Arabidopsis thaliana RPS2C – Small ribosomal subunit protein uS5x

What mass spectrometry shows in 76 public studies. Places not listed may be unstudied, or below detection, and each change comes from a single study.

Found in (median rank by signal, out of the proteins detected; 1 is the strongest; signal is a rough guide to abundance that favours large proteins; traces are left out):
  cell suspension culture — rank 81 of 4800 (1 study)
  whole plant — rank 89 of 4600 (5 studies, 66 to 360)
  mature pollen — rank 96 of 3700 (1 study)
  shoot — rank 180 of 4400 (5 studies, 140 to 2300)
  dry seed — rank 150 of 2800 (1 study)
  embryo — rank 130 of 1900 (1 study)
  seed — rank 210 of 4600 (2 studies, 140 to 280)
  rosette — rank 230 of 3100 (4 studies, 160 to 1100)
  seedling (Arabidopsis thaliana with Actinacidiphila bryophytorum) — rank 220 of 2400 (1 study)
  seedling — rank 310 of 3800 (20 studies, middle half 200 to 490)
  seedling (Arabidopsis thaliana with Actinacidiphila cocklensis) — rank 260 of 2400 (1 study)
  cultured cells — rank 370 of 3500 (3 studies, 80 to 1600)
  leaf — rank 330 of 2100 (17 studies, middle half 240 to 460)
  root — rank 610 of 5700 (6 studies, 88 to 1700)
  leaf epidermis (Arabidopsis thaliana with Fusarium graminearum) — rank 510 of 3600 (1 study)
  leaf epidermis — rank 750 of 3700 (1 study)
  leaf trichomes — rank 420 of 940 (1 study)

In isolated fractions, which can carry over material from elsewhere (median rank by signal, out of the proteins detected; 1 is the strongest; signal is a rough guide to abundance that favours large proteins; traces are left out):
  leaf, endogenous peptides — rank 15 of 180 (1 study)
  inflorescence, nuclei-enriched extract — rank 65 of 3200 (1 study)
  root, plasma membrane — rank 110 of 4800 (1 study)
  leaf, cell wall — rank 200 of 2300 (1 study)
  cell suspension culture, soluble fraction — rank 410 of 6000 (1 study)
  leaf, membranes — rank 280 of 2600 (1 study)
  cotyledon, soluble fraction — rank 240 of 1800 (1 study)
  cultured cells, clathrin-coated vesicles — rank 370 of 3400 (1 study)
  leaf, thylakoid membranes — rank 290 of 2000 (1 study)
  leaf, Golgi apparatus — rank 190 of 730 (1 study)
  hypocotyl, cytosol — rank 880 of 2900 (1 study)

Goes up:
  26 h vs 6 h after imbibition, in seeds of Arabidopsis thaliana Col-0: 1.6× (n=3)
  48 h white light vs 0 h (etiolated), in whole seedlings of Arabidopsis thaliana Col-0 grown 3 days in the dark: 1.5× (n=3)
  72 h white light vs 0 h (etiolated), in whole seedlings of Arabidopsis thaliana Col-0 grown 3 days in the dark: 1.7× (n=3)
  96 h white light vs 0 h (etiolated), in whole seedlings of Arabidopsis thaliana Col-0 grown 3 days in the dark: 1.8× (n=3)

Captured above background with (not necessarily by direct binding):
  UV crosslinked vs non-crosslinked oligo(dT) capture, in oligo(dT) RNA interactome capture pull-downs from leaves of mature Arabidopsis thaliana Col-0 plants: 9.8× (n=4)
  YFP-RH3 pull-down vs untransformed control, Pst DC3000 hrcC- inoculated, in anti-GFP pull-downs from leaves of adult Arabidopsis thaliana plants inoculated with Pseudomonas syringae pv. tomato DC3000 hrcC-: 4.7× (n=3)
  TPLATE-GFP pull-down vs Col-0 control, in anti-GFP pull-downs from 4-day-old Arabidopsis thaliana seedlings: 9.5× (n=3)
  TPLATE-SWM-GFP pull-down vs Col-0 control, in anti-GFP pull-downs from 4-day-old Arabidopsis thaliana seedlings: 3.3× (n=3)
  TML-GFP pull-down vs Col-0 control pull-down, in anti-GFP pull-downs from 5-day-old Arabidopsis thaliana seedlings: 3.7× (n=3)
  TML-AP-2μ-linker-GFP pull-down vs Col-0 control pull-down, in anti-GFP pull-downs from 5-day-old Arabidopsis thaliana seedlings: 2.4× (n=3)